# Bacillus subtilis DNA replication and repair protein RecF (recF) [P05651]

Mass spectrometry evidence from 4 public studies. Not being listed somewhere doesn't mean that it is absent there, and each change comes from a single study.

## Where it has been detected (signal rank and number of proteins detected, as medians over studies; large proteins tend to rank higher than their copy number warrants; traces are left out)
- spores; #980 of 1800 (1 study)
- cultured cells; #1300 of 1900 (2 studies, 1100 to 1500)
- pellicle biofilm; #1600 of 2500 (1 study)